Gallus gallus Protein-L-isoaspartate(D-aspartate) O-methyltransferase (PCMT1)

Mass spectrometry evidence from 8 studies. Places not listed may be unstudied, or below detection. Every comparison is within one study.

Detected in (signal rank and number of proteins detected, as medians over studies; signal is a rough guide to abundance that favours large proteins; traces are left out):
breast muscle — #150 of 1300 (1 study)
liver — #780 of 5300 (1 study)
DT40 cells — #1400 of 6100 (1 study)
brain — #1800 of 6300 (1 study)
bursa of Fabricius (Gallus gallus with Reticuloendotheliosis virus) — #2300 of 5600 (1 study)
chondrogenic micromass culture — #2500 of 5900 (1 study)
DF-1 cells (Gallus gallus with Infectious bursal disease virus) — #1800 of 2900 (1 study)
DF-1 cells — #1800 of 2800 (1 study)

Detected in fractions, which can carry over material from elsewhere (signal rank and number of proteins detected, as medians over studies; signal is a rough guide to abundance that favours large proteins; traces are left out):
pectoralis major muscle, sarcoplasmic reticulum — #340 of 1700 (1 study)